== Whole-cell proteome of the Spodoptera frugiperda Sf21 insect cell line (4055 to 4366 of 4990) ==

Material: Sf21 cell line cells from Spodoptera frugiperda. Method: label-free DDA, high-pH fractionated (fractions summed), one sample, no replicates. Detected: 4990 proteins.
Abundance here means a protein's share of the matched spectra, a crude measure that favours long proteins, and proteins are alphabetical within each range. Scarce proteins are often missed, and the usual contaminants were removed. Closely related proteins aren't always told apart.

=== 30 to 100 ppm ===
gene name,protein id,name
LOC118262331,A0A2H1X0Z7,Coiled-coil domain-containing protein 28A
LOC118262616,A0A2H1WVD7,"b(0,+)-type amino acid transporter 1"
LOC118263032,A0A9R0EFS9,Dual specificity protein kinase TTK
LOC118263335,A0A2H1WMS1,Post-GPI attachment to proteins factor 2-like
LOC118263386,A0A9R0F5W7,Phospholipid-transporting ATPase
LOC118264901,A0A9R0EAI4,Integral membrane protein GPR180
LOC118265053,A0A9R0E976,Protein croquemort isoform X1
LOC118265407,A0A9R0EB43,DDB1- and CUL4-associated factor 8 isoform X1
LOC118265515,A0A2H1WG58,Protein dpy-30 homolog
LOC118266764,A0A9R0E4F0,Rotatin
LOC118267013,A0A2H1WWF0,Protein lin-7 homolog
LOC118267058,A0A2H1WWU3,Dynein light chain
LOC118267330,A0A9R0D1Z0,Uncharacterized protein LOC118267330
LOC118267371,A0A9R0DND6,Golgi resident protein GCP60
LOC118267386,A0A9R0D1X4,mitogen-activated protein kinase kinase kinase
LOC118267522,A0A2H1VLF8,N-alpha-acetyltransferase 20
LOC118267604,A0A9R0D2D0,Calcium-binding mitochondrial carrier protein SCaMC-2 isoform X1
LOC118267693,A0A9R0EJC8,Uncharacterized protein LOC118267693
LOC118267784,A0A9R0D2H3,Uncharacterized protein LOC118267784 isoform X1
LOC118268077,A0A9R0D2W8,5-aminolevulinate synthase
LOC118268197,A0A9R0EBE3,"Methionyl-tRNA formyltransferase, mitochondrial"
LOC118268688,A0A9R0EAJ6,ADAM10 endopeptidase
LOC118268764,A0A9R0D4C5,U6 small nuclear RNA (adenine-(43)-N(6))-methyltransferase
LOC118268858,A0A9R0D431,protein-histidine N-methyltransferase
LOC118269583,A0A9R0D5B6,Uncharacterized oxidoreductase YtbE
LOC118269780,A0A2H1WZD2,Trafficking protein particle complex subunit
LOC118270027,A0A2H1X3G8,Protein N-lysine methyltransferase METTL21D
LOC118270562,A0A9R0D6N3,Pleckstrin homology domain-containing family J member 1
LOC118270607,A0A9R0EYI5,Attractin-like protein 1 isoform X1
LOC118271079,A0A2H1VAV9,SFRICE_008414
LOC118271319,A0A9R0EUP0,AF4/FMR2 family member lilli
LOC118271795,A0A9R0EUC3,MDS1 and EVI1 complex locus protein EVI1-A isoform X1
LOC118272046,A0A9R0D886,Uncharacterized protein LOC118272046
LOC118272527,A0A9R0ESZ6,1-phosphatidylinositol-3-phosphate 5-kinase
LOC118272747,A0A9R0D9E0,DNA 3'-5' helicase
LOC118273003,A0A9R0D9R3,General transcription factor IIF subunit 2
LOC118273098,A0A9R0ENI6,Protein FAN
LOC118273160,A0A9R0DA54,cAMP-dependent protein kinase catalytic subunit 3
LOC118273237,A0A9R0DA33,Heterochromatin protein 1
LOC118273432,A0A9R0DAT5,Uncharacterized protein LOC118273432 isoform X1
LOC118274979,A0A9R0DSS0,DNA replication ATP-dependent helicase/nuclease DNA2
LOC118275222,A0A9R0DDA1,TLC domain-containing protein 3A isoform X2
LOC118275291,A0A9R0DDP3,Protein pellino isoform X1
LOC118275545,A0A2H1WM93,SFRICE_003126
LOC118275753,A0A2H1WMN6,RING-type E3 ubiquitin transferase
LOC118276110,A0A2H1VCF1,Protein sarah
LOC118276198,A0A9R0DEL6,Formin-binding protein 4
LOC118276216,A0A9R0E826,Chitinase-like protein EN03 isoform X1
LOC118276741,A0A9R0DY42,Deubiquitinase DESI2 isoform X1
LOC118276927,A0A9R0DZ70,Lysophosphatidylserine lipase ABHD12 isoform X1
LOC118278460,A0A9R0E613,[histone H3]-trimethyl-L-lysine(9) demethylase
LOC118278522,A0A9R0F3X1,Glycerophosphodiester phosphodiesterase 1-like isoform X1
LOC118278702,A0A9R0ERT0,Sorting nexin-7
LOC118279213,A0A2H1VGW1,Nicotinamide riboside kinase 1
LOC118279225,A0A9R0DI41,Endoribonuclease rege-1 isoform X1
LOC118279254,A0A2H1VGT7,5-hydroxyisourate hydrolase
LOC118279840,A0A9R0ESG4,Homeotic protein distal-less isoform X1
LOC118280700,A0A2H1WC38,STING ER exit protein
LOC118280722,A0A9R0DY09,[histone H3]-dimethyl-L-lysine(36) demethylase
LOC118281190,A0A9R0E215,Zinc finger protein 880
LOC118281702,A0A9R0E0P8,Uncharacterized protein LOC118281702 isoform X1
LOC118281913,A0A2H1W163,Small ribosomal subunit protein uS2m
LOC126910714,A0A9R0EUM5,Nucleoporin NUP42
LOC126911232,A0A9R0EVX1,Required for meiotic nuclear division protein 1 homolog isoform X1
LOC126911561,A0A9R0DXN1,Zinc finger protein ZFP2-like isoform X1
LOC126912677,A0A9R0F630,non-specific serine/threonine protein kinase
SFRICE_000070,A0A2H1X336,SFRICE_000070
SFRICE_000612,A0A2H1V102,Coiled-coil domain-containing protein 86
SFRICE_000825,A0A2H1V2B9,GPN-loop GTPase 2
SFRICE_001227,A0A2H1WJ81,SFRICE_001227
SFRICE_001303,A0A2H1V9A7,SFRICE_001303
SFRICE_002009,A0A2H1VUD6,SFRICE_002009
SFRICE_005297,A0A2H1VND2,tRNA-specific adenosine deaminase 1
SFRICE_007184,A0A2H1WDQ4,receptor protein-tyrosine kinase
SFRICE_007483,A0A2H1WG66,COX assembly mitochondrial protein
SFRICE_008023,A0A2H1WH72,SFRICE_008023
SFRICE_009742,A0A2H1VB07,SFRICE_009742
SFRICE_011917,A0A2H1WG89,SFRICE_011917
SFRICE_012730,A0A2H1WG83,malate synthase
SFRICE_012787,A0A2H1V5R4,SFRICE_012787
SFRICE_013786,A0A2H1VD75,Apyrase
SFRICE_015273,A0A2H1V5G2,SFRICE_015273
SFRICE_018365,A0A2H1VWD8,SFRICE_018365
SFRICE_020221,A0A2H1WJM2,Gamma-glutamylcyclotransferase family protein
SFRICE_020838,A0A2H1V5L3,protein-tyrosine-phosphatase
SFRICE_024918,A0A2H1VKZ1,SFRICE_024918
SFRICE_028457,A0A2H1W3U2,SFRICE_028457
SFRICE_029072,A0A2H1VFV9,SFRICE_029072
SFRICE_031722,A0A2H1WZD7,SFRICE_031722
SFRICE_031776,A0A2H1WF85,SFRICE_031776
SFRICE_032757,A0A2H1VL56,SFRICE_032757

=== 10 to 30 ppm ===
symbol,accession,protein name
A0A2H1WCT3,A0A2H1WCT3,Mitochondrial chaperone BCS1
LOC118262073,A0A9R0E251,eIF-4F 25 kDa subunit
LOC118262252,A0A9R0CU04,"Transcription termination factor 5, mitochondrial"
LOC118262321,A0A2H1W838,Centrosomal protein of 290 kDa
LOC118262430,A0A2H1VKS4,SFRICE_025892
LOC118262617,A0A9R0DTX7,Parafibromin
LOC118262667,A0A9R0EX47,"Protein tramtrack, alpha isoform-like isoform X1"
LOC118262683,A0A2H1WZA6,Cyclin-C
LOC118262714,A0A2H1VLE2,SFRICE_001624
LOC118262905,A0A9R0EFH3,Ribonuclease H1
LOC118262983,A0A9R0CVK7,RNA polymerase II subunit B1 CTD phosphatase RPAP2 homolog
LOC118263103,A0A9R0EG43,E3 SUMO-protein ligase RanBP2
LOC118263336,A0A9R0E9G3,TBC domain-containing protein kinase-like protein
LOC118263382,Q95UN1,Small ribosomal subunit protein bS6m
LOC118263428,A0A2H1X3E3,Proteasome maturation protein
LOC118263452,A0A9R0CW71,Uncharacterized protein LOC118263452
LOC118263537,A0A9R0CWE0,Uncharacterized protein LOC118263537
LOC118263619,A0A9R0EG15,Major facilitator superfamily domain-containing protein 6
LOC118263643,A0A9R0EGJ7,Uncharacterized protein LOC118263643
LOC118263926,A0A2H1V5Z8,Bestrophin homolog
LOC118263955,A0A9R0E8J8,Uncharacterized protein LOC118263955 isoform X1
LOC118264850,A0A9R0E860,unspecific monooxygenase
LOC118264909,A0A9R0CYE2,Condensin-2 complex subunit D3 isoform X1
LOC118264945,A0A2H1WFK1,Protein YIPF
LOC118265074,A0A9R0E9L9,Uncharacterized protein LOC118265074
LOC118265149,A0A9R0CYJ4,Uncharacterized protein LOC118265149
LOC118265154,A0A9R0EBG1,Lysosomal-trafficking regulator isoform X2
LOC118265402,A0A9R0EAF4,GRIP and coiled-coil domain-containing protein 1
LOC118265417,A0A9R0CYT8,"Aldehyde dehydrogenase X, mitochondrial-like isoform X2"
LOC118265628,A0A9R0CZ85,Retinoblastoma-binding protein 5 homolog isoform X1
LOC118265657,A0A2H1W3H5,Centromere protein L
LOC118266160,A0A9R0CZY2,Transcription factor HNF-4 homolog isoform X1
LOC118266351,A0A9R0EVC1,Angiogenic factor with G patch and FHA domains 1 isoform X1
LOC118266356,A0A2H1WUY1,SFRICE_007764
LOC118266375,A0A9R0EUS0,Potassium/sodium hyperpolarization-activated cyclic nucleotide-gated channel 4 isoform X1
LOC118266598,A0A2H1X361,Malectin-B
LOC118266817,A0A9R0D0Q3,Synaptic plasticity regulator PANTS
LOC118266837,A0A9R0E4Z7,Inositol hexakisphosphate and diphosphoinositol-pentakisphosphate kinase
LOC118266868,A0A9R0EI77,Uncharacterized protein LOC118266868
LOC118267140,A0A9R0F3D0,NCK-interacting protein with SH3 domain isoform X1
LOC118267163,A0A2H1WI23,SFRICE_003767
LOC118267199,A0A2H1VXR6,Protein white
LOC118267299,A0A9R0D1S9,Ubiquitin carboxyl-terminal hydrolase 35 isoform X1
LOC118267310,A0A2H1X2V5,SFRICE_002204
LOC118267323,A0A9R0D1V3,Guanine nucleotide-binding protein subunit alpha homolog
LOC118267372,A0A9R0D1Q2,"ATP-binding cassette sub-family B member 10, mitochondrial"
LOC118267380,A0A9R0DNY6,Pecanex-like protein
LOC118267503,A0A9R0DNU3,Uncharacterized protein LOC118267503 isoform X2
LOC118267507,A0A2H1VZ81,Large ribosomal subunit protein uL14m
LOC118267999,A0A2H1WDD0,Protein lin-52 homolog
LOC118268008,A0A9R0EJJ6,Plexin domain-containing protein 2
LOC118268114,A0A2H1W3B5,F-box only protein 28
LOC118268135,A0A9R0D315,All trans-polyprenyl-diphosphate synthase PDSS1
LOC118268154,A0A9R0EC04,Guanine nucleotide-binding protein subunit alpha
LOC118268190,A0A2H1VJN0,SFRICE_005082
LOC118268399,A0A2H1WMU9,SFRICE_026235
LOC118268514,A0A9R0EAH0,Centaurin-gamma-1A isoform X1
LOC118268528,A0A9R0E8F9,Uncharacterized protein LOC118268528
LOC118268529,A0A9R0EJG2,Uncharacterized protein LOC118268529 isoform X1
LOC118268625,A0A9R0ECB7,Transcription initiation factor TFIID subunit 13
LOC118268899,A0A9R0E5R8,G-protein coupled receptor Mth2
LOC118269066,A0A2H1WK65,Protein lin-37 homolog
LOC118269102,A0A9R0DXI5,GATOR2 complex protein WDR24
LOC118269152,A0A9R0D4Y1,Uncharacterized protein LOC118269152
LOC118269361,A0A2H1WV57,Protein-S-isoprenylcysteine O-methyltransferase
LOC118269529,A0A2H1VGF4,ADP-ribosylation factor-like protein 6-interacting protein 4
LOC118269585,A0A9R0F6W1,Glucose transporter type 1 isoform X1
LOC118269629,A0A9R0EDZ5,F-box/LRR-repeat protein 7 isoform X1
LOC118269722,A0A9R0D5W0,Golgin-45
LOC118269861,A0A9R0F7J3,F-box only protein 9
LOC118270218,A0A9R0DW47,Translocator protein isoform X3
LOC118270269,A0A9R0DW17,Equilibrative nucleoside transporter 1 isoform X1
LOC118270369,A0A9R0D6B8,Vacuolar proton pump subunit B
LOC118270436,A0A9R0D6R7,Nuclear hormone receptor HR96 isoform X1
LOC118270552,A0A9R0D6K8,"Glutamyl-tRNA(Gln) amidotransferase subunit A, mitochondrial"
LOC118270690,A0A9R0DYH1,Acyl-coenzyme A oxidase
LOC118270960,A0A2H1W7A5,Adiponectin receptor protein
LOC118271185,A0A9R0D788,Uncharacterized protein LOC118271185 isoform X1
LOC118271500,A0A9R0DR43,Protein cramped
LOC118271743,A0A9R0DMJ5,Pre-mRNA-processing factor 6
LOC118271793,A0A9R0ETY8,Mitochondrial 2-oxoglutarate/malate carrier protein
LOC118272429,A0A9R0EMF4,Protein cueball
LOC118272502,A0A9R0EMH7,Mitochondrial thiamine pyrophosphate carrier
LOC118272525,A0A2H1VYD2,Mediator of RNA polymerase II transcription subunit 10
LOC118272709,A0A9R0D9C5,cAMP-dependent protein kinase type I regulatory subunit isoform X1
LOC118272728,A0A2H1VCY2,Ankyrin repeat domain-containing protein 54
LOC118272765,A0A9R0D9G4,"Pentatricopeptide repeat-containing protein 1, mitochondrial"
LOC118273110,A0A9R0DA10,Uncharacterized protein LOC118273110 isoform X1
LOC118273131,A0A2H1WYI3,Mediator of RNA polymerase II transcription subunit 11
LOC118273159,A0A9R0EN08,Dynein light intermediate chain
LOC118273278,A0A9R0DS34,Pseudouridylate synthase RPUSD2
LOC118273352,A0A9R0DSL5,Glutathione hydrolase 7
LOC118273415,A0A9R0EVA7,succinate--hydroxymethylglutarate CoA-transferase
LOC118273458,A0A2H1W667,G2/mitotic-specific cyclin-B3
LOC118273680,A0A9R0DB54,"Probable NADH dehydrogenase [ubiquinone] iron-sulfur protein 6, mitochondrial"
LOC118273687,A0A2H1WCE3,"Transcription termination factor 3, mitochondrial"
LOC118273734,A0A9R0DB27,Ral guanine nucleotide dissociation stimulator isoform X1
LOC118273896,A0A9R0DBB6,protein-tyrosine-phosphatase
LOC118273978,A0A9R0DBQ2,Uncharacterized protein LOC118273978
LOC118274042,A0A9R0ED13,Uncharacterized protein LOC118274042 isoform X1
LOC118274169,A0A9R0DC09,Uncharacterized protein LOC118274169
LOC118274187,A0A9R0F6C0,Microfibrillar-associated protein 1
LOC118274232,A0A2H1WBY4,Rab11 family-interacting protein 2
LOC118274297,A0A9R0EPP4,FAM172 family protein homolog CG10038
LOC118274487,A0A9R0DC76,Zinc finger HIT domain-containing protein 2
LOC118274591,A0A9R0EZ79,Solute carrier family 12 member 6 isoform X1
LOC118275049,A0A2H1VGY6,SFRICE_012287
LOC118275637,A0A2H1WQV2,Protein phosphatase 1 regulatory subunit 21
LOC118275701,A0A9R0EQN4,HSPB1-associated protein 1 homolog
LOC118275836,A0A9R0DQU3,Zinc finger FYVE domain-containing protein 26 homolog isoform X1
LOC118275902,A0A9R0EQT4,Presenilin
LOC118276042,A0A9R0ECI0,Protein TANC2 isoform X1
LOC118276047,A0A2H1WFS0,Ubiquitin-like modifier-activating enzyme 5
LOC118276048,A0A2H1X462,Membrane-bound transcription factor site-2 protease
LOC118276215,A0A9R0EDH6,non-specific serine/threonine protein kinase
LOC118276225,A0A9R0DER0,5'-3' exonuclease PLD3 isoform X1
LOC118276372,A0A9R0ECJ9,WD and tetratricopeptide repeats protein 1 isoform X1
LOC118276418,A0A9R0DF34,Cell division cycle protein 20 homolog isoform X1
LOC118276443,A0A2H1VUV8,SFRICE_003848
LOC118276459,A0A9R0DF54,Ashwin
LOC118276631,A0A9R0DFA3,Prostamide/prostaglandin F synthase
LOC118277488,A0A9R0ER26,EARP and GARP complex-interacting protein 1
LOC118277853,A0A9R0ER53,S-adenosylmethionine sensor upstream of mTORC1
LOC118277859,A0A9R0DGS4,Phosphatidylinositol 4-kinase type 2
LOC118277944,A0A9R0ER93,Uncharacterized protein LOC118277944
LOC118278141,A0A9R0DH32,Mediator of RNA polymerase II transcription subunit 29
LOC118278152,A0A2H1VYK8,SFRICE_011904
LOC118278177,A0A9R0DH77,Trafficking protein particle complex subunit 10
LOC118278280,A0A9R0DHE2,FHF complex subunit HOOK interacting protein 2A
LOC118278394,A0A9R0E5W6,non-specific serine/threonine protein kinase
LOC118278409,A0A9R0DHK2,Bifunctional arginine demethylase and lysyl-hydroxylase PSR
LOC118278531,A0A2H1WE58,SFRICE_022119
LOC118278595,A0A9R0DHL6,Uncharacterized protein LOC118278595
LOC118278641,A0A9R0E5S8,LOW QUALITY PROTEIN: uncharacterized protein LOC118278641
LOC118278652,A0A2H1VM90,Gametocyte-specific factor 1-like
LOC118278965,A0A9R0E6Q2,Uncharacterized protein LOC118278965
LOC118279012,A0A9R0E6Z5,Nucleolar protein dao-5-like
LOC118279186,A0A9R0DVI8,phytanoyl-CoA dioxygenase
LOC118279846,A0A9R0DIQ2,Gem-associated protein 2
LOC118280016,A0A9R0E3I4,Spliceosome-associated protein CWC27 homolog
LOC118280385,A0A9R0E322,Uncharacterized protein LOC118280385 isoform X1
LOC118280447,A0A9R0ESN8,sphingolipid 4-desaturase
LOC118280612,A0A9R0ERX3,CCR4-NOT transcription complex subunit 4
LOC118280651,A0A9R0DJQ8,non-specific serine/threonine protein kinase
LOC118281188,A0A9R0DJX7,Zinc finger protein 721-like
LOC118281628,A0A9R0F0E8,N(6)-L-threonylcarbamoyladenine synthase
LOC118281654,A0A2H1V2M6,SFRICE_012359
LOC118281735,A0A2H1W9A1,Peroxisomal membrane protein PMP34
LOC118281785,A0A9R0DKF0,Kinase
LOC118281791,A0A9R0DKZ0,ADP-ribosylation factor-binding protein GGA2 isoform X1
LOC118281881,A0A9R0DKC4,tRNA-5-taurinomethyluridine 2-sulfurtransferase
LOC118282052,A0A9R0DQC1,Uncharacterized protein LOC118282052
LOC126910943,A0A2H1VDN5,SFRICE_004711
LOC126911457,A0A9R0DWQ4,General transcription factor 3C polypeptide 3
LOC126911459,A0A9R0DVU5,Cysteine-rich with EGF-like domain protein 2
LOC126911924,A0A2H1VI42,"39S ribosomal protein L55, mitochondrial"
LOC126912318,A0A9R0E7N7,RNA-directed DNA polymerase
LOC126912596,A0A9R0EAG9,High mobility group protein DSP1-like isoform X1
LOC126912705,A0A2H1V3W6,Kelch domain-containing protein 3
LOC126912743,A0A9R0F4F2,Uncharacterized protein LOC126912743
MED19,A0A2H1VTG2,Mediator of RNA polymerase II transcription subunit 19
SFRICE036162.2,A0A2H1WQE6,Heat shock protein
SFRICE_000043,A0A2H1V430,SFRICE_000043
SFRICE_000272,A0A2H1W0J6,SFRICE_000272
SFRICE_000643,A0A2H1WGF8,SFRICE_000643
SFRICE_000745,A0A2H1WD06,SFRICE_000745
SFRICE_001003,A0A2H1W0C5,SFRICE_001003
SFRICE_001012,A0A2H1UZQ1,SFRICE_001012
SFRICE_001236,A0A2H1VSH9,SFRICE_001236
SFRICE_001597,A0A2H1WVG4,General transcription factor IIH subunit 1
SFRICE_002183,A0A2H1W0T1,SFRICE_002183
SFRICE_002225,A0A2H1V5I0,SFRICE_002225
SFRICE_002466,A0A2H1WT51,SFRICE_002466
SFRICE_002467,A0A2H1WRB8,SFRICE_002467
SFRICE_002658,A0A2H1W5L6,SFRICE_002658
SFRICE_002780,A0A2H1WBD6,SFRICE_002780
SFRICE_002862,A0A2H1V5X6,SFRICE_002862
SFRICE_003116,A0A2H1X1L8,SFRICE_003116
SFRICE_003148,A0A2H1W287,SFRICE_003148
SFRICE_003290,A0A2H1WIT2,SFRICE_003290
SFRICE_005734,A0A2H1VD56,SFRICE_005734
SFRICE_006297,A0A2H1VKQ4,SFRICE_006297
SFRICE_006298,A0A2H1VMC9,Carboxypeptidase
SFRICE_006776,A0A2H1W7B9,SFRICE_006776
SFRICE_006943,A0A2H1WXY5,SFRICE_006943
SFRICE_010205,A0A2H1WBV9,receptor protein serine/threonine kinase
SFRICE_010985,A0A2H1VPX9,SFRICE_010985
SFRICE_011484,A0A2H1WW30,SFRICE_011484
SFRICE_012091,A0A2H1VSE0,Tripeptidyl-peptidase 2
SFRICE_012163,A0A2H1VXT4,SFRICE_012163
SFRICE_012397,A0A2H1WWN9,Jumonji domain-containing protein 4
SFRICE_013065,A0A2H1X2E2,cysteine--tRNA ligase
SFRICE_013261,A0A2H1V9Z0,SFRICE_013261
SFRICE_013410,A0A2H1X048,SFRICE_013410
SFRICE_013774,A0A2H1VTM4,SFRICE_013774
SFRICE_013904,A0A2H1WKD0,DNA damage-binding protein 1
SFRICE_014246,A0A2H1VWX0,SFRICE_014246
SFRICE_014598,A0A2H1VJM1,SFRICE_014598
SFRICE_015406,A0A2H1W5J4,SFRICE_015406
SFRICE_016712,A0A2H1X0A5,SFRICE_016712
SFRICE_017190,A0A2H1VIF6,non-specific serine/threonine protein kinase
SFRICE_017439,A0A2H1VRI9,Hemolin
SFRICE_018826,A0A2H1VCN5,SFRICE_018826
SFRICE_020580,A0A2H1WQI9,SFRICE_020580
SFRICE_020848,A0A2H1W6B3,SFRICE_020848
SFRICE_022091,A0A2H1WQI5,SFRICE_022091
SFRICE_022676,A0A2H1WDQ2,SFRICE_022676
SFRICE_022803,A0A2H1VS10,SFRICE_022803
SFRICE_024229,A0A2H1WUY6,SFRICE_024229
SFRICE_025615,A0A2H1WT84,Late endosomal/lysosomal adaptor and MAPK and MTOR activator 5
SFRICE_025880,A0A2H1WRT8,SFRICE_025880
SFRICE_026053,A0A2H1WIA9,SFRICE_026053
SFRICE_026092,A0A2H1W1H0,SFRICE_026092
SFRICE_027010,A0A2H1WSG9,SFRICE_027010
SFRICE_027164,A0A2H1V0X6,SFRICE_027164
SFRICE_029002,A0A2H1WXY0,SFRICE_029002
SFRICE_030168,A0A2H1V396,SFRICE_030168
SFRICE_031010,A0A2H1X317,Hexosyltransferase
SFRICE_036425,A0A2H1W1B2,SFRICE_036425
SFRICE_036926,A0A2H1VWE7,Nucleoprotein TPR
SFRICE_036964,A0A2H1X0N2,SFRICE_036964